# LOC415661, C-factor, Gallus gallus

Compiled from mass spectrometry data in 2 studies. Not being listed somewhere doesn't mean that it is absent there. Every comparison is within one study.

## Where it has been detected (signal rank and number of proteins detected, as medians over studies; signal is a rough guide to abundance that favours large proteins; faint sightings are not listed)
• liver  no. 49 of 5300 (1 study)
• blood plasma  no. 360 of 660 (1 study)

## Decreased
• resilient vs susceptible birds, 48 h after H7N1 HPAIV infection [blood plasma of Ross 308 broiler chickens]: quantified only in susceptible 48 h (n=2)